## ca2 (Carbonic anhydrase) in Danio rerio

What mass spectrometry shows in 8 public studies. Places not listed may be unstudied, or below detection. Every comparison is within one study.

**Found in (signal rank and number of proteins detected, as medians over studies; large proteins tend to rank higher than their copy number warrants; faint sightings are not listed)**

eye — rank 200 of 2700 (1 study)
liver — rank 620 of 5200 (1 study)
larva — rank 840 of 6000 (1 study)
larval trunk — rank 1100 of 5700 (1 study)
gastrointestinal tract — rank 620 of 1700 (1 study)
endothelial cells — rank 800 of 2000 (1 study)
sperm — rank 1400 of 4700 (1 study)
atrium — rank 2500 of 5300 (1 study)
ventricle — rank 3000 of 5000 (1 study)